**HP (Haptoglobin), Bos taurus [Q2TBU0]**

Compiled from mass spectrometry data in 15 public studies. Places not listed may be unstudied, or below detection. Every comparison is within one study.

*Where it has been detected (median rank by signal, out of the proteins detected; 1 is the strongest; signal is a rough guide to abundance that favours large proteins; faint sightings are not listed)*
- milk somatic cells [no. 44 of 1500 (1 study)]
- milk (Bos mutus with Bos taurus) [no. 86 of 410 (1 study)]
- milk [no. 100 of 410 (2 studies, 26 to 180)]
- vitreous humor [no. 180 of 1200 (1 study)]
- submandibular gland [no. 450 of 3100 (1 study)]
- blood serum [no. 180 of 400 (1 study)]
- cottage cheese (microbial community with Bos taurus) [no. 290 of 700 (1 study)]
- liver [no. 320 of 720 (1 study)]
- arcuate nucleus [no. 1000 of 4300 (1 study)]
- testis [no. 1500 of 4400 (1 study)]
- Brie cheese (microbial community with Bos taurus) [no. 900 of 1400 (1 study)]
- rumen epithelium [no. 1600 of 3000 (1 study)]

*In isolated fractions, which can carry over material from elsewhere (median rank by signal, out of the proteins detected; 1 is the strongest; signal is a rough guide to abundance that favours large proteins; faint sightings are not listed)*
- fetal bovine serum, small extracellular vesicles [no. 30 of 800 (1 study)]
- uterine fluid, extracellular vesicles [no. 66 of 1200 (1 study)]
- ovarian medulla, decellularized extracellular matrix [no. 520 of 2200 (1 study)]
- ovarian cortex, decellularized extracellular matrix [no. 490 of 1900 (1 study)]

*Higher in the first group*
- clinical mastitis vs healthy [blood serum of dairy cows]: 3.2x (n=10)
- retained placenta vs physiological puerperium [blood serum of postpartum dairy cows]: 1.9x (n=6)

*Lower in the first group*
- heat inactivation after EV depletion vs no heat inactivation [small extracellular vesicles isolated by ultracentrifugation from foetal bovine serum]: 8.2x (n=3)